== Arabidopsis thaliana ACP3 Acyl carrier protein 3, chloroplastic ==

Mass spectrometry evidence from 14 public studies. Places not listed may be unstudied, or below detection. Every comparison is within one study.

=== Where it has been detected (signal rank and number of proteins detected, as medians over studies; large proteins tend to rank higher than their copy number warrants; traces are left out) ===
* cultured cells; no. 260 of 2800 (1 study)
* seedling (Arabidopsis thaliana with Actinacidiphila bryophytorum); no. 960 of 2400 (1 study)
* leaf; no. 1100 of 3100 (4 studies, 450 to 2000)
* root; no. 1200 of 3700 (2 studies, 780 to 1700)
* seedling (Arabidopsis thaliana with Actinacidiphila cocklensis); no. 1000 of 2400 (1 study)
* shoot; no. 1700 of 5200 (2 studies, 690 to 2700)
* whole plant; no. 4200 of 8400 (2 studies, 4100 to 4400)

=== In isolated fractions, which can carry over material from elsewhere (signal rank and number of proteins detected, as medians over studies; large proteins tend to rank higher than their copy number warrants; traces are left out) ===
* hypocotyl, cytosol; no. 440 of 2900 (1 study)
* shoot, thylakoids; no. 740 of 2600 (1 study)
* chloroplasts; no. 960 of 3700 (1 study)

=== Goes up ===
* carbon starvation vs control with carbon, in Arabidopsis thaliana Col-0 plants: 1.9× (n=4)

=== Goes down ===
* nitrogen starvation vs control with nitrogen, in atg5 knockout, in Arabidopsis thaliana plants: 1.9× (n=4)
* nitrogen starvation vs control with nitrogen, in atg7 knockout, in Arabidopsis thaliana plants: 1.7× (n=4)